== Arabidopsis thaliana Cwf15 / Cwc15 cell cycle control family protein (EMB2769) [Q9LK52] ==

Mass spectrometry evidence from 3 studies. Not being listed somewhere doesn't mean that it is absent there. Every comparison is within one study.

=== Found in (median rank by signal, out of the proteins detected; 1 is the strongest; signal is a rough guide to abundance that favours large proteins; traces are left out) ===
• mature pollen [no. 1600 of 3700 (1 study)]

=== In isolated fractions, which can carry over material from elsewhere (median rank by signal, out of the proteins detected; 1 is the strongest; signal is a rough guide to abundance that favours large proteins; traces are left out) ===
• inflorescence, nuclei-enriched extract [no. 260 of 3200 (1 study)]
• leaf nuclei, nuclear extract [no. 240 of 1600 (1 study)]